## Glutathione peroxidase (GPX4) in Felis catus

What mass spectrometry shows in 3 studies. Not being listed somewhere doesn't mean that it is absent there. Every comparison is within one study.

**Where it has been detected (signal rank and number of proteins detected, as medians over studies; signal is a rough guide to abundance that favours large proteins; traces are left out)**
* renal cortex | rank 850 of 2600 (1 study)
* skeletal muscle | rank 860 of 2100 (1 study)
* renal medulla | rank 970 of 2400 (1 study)
* oocytes | rank 1100 of 3200 (1 study)